# Rattus norvegicus Grin2b (Glutamate receptor ionotropic, NMDA 2B)

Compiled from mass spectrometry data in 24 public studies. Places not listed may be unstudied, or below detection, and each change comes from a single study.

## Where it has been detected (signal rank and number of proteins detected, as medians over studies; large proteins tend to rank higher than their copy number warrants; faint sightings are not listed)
medial prefrontal cortex [no. 440 of 4500 (1 study)]
frontal cortex [no. 570 of 6700 (1 study)]
lateral septum [no. 520 of 3800 (1 study)]
neocortex [no. 880 of 3300 (1 study)]
medial amygdala [no. 1000 of 4500 (1 study)]
cerebral cortex [no. 1100 of 3900 (1 study)]
nucleus accumbens [no. 1300 of 5900 (2 studies, 1300 to 1400)]
hippocampus [no. 1200 of 4400 (9 studies, middle half 990 to 1400)]
kidney [no. 1600 of 2900 (1 study)]
brain [no. 1800 of 3300 (5 studies, 710 to 1900)]
cortical neurons [no. 2200 of 4700 (1 study)]
spinal cord [no. 3700 of 5500 (2 studies, 3100 to 4200)]

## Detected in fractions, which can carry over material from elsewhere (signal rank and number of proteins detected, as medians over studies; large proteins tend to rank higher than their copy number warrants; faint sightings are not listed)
cortical neurons, cell surface [no. 120 of 830 (1 study)]
frontal cortex, synaptosomes [no. 360 of 6700 (1 study)]
hippocampus, synaptosomes [no. 620 of 2100 (1 study)]